**Drosophila melanogaster GM13116p (CG10737)**

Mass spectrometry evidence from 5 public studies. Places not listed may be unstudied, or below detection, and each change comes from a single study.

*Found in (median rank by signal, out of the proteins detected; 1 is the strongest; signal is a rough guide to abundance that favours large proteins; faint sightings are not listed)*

  female reproductive tract — no. 480 of 1700 (1 study)
  male accessory gland — no. 470 of 1500 (1 study)
  head — no. 1400 of 5300 (1 study)
  whole body — no. 1200 of 3100 (1 study)

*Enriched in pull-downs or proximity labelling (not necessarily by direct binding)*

  cytosolic V5-TurboID vs lacZ without TurboID, in NeutrAvidin pull-downs of biotinylated proteins from fat body of Drosophila melanogaster larvae 0 h after wing imaginal disc ablation: 3x (n=3)

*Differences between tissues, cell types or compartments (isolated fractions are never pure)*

  jump muscle vs flight muscle, in Drosophila melanogaster: 2x higher (n=2)